Title: Cricetulus griseus Tubulin alpha chain (I79_019110)

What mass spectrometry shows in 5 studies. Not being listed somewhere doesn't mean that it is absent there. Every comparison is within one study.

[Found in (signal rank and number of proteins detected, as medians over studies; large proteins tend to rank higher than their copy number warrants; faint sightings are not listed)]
• CHO-K1 cells — #12 of 4200 (2 studies, 5 to 19)
• CHO-K1GS cells — #400 of 4700 (1 study)

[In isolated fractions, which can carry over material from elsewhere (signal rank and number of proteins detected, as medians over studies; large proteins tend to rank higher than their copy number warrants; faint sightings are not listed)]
• CHO cells, subcellular fractions pooled — #24 of 4600 (1 study)
• CHO cells, culture medium — #110 of 1400 (1 study)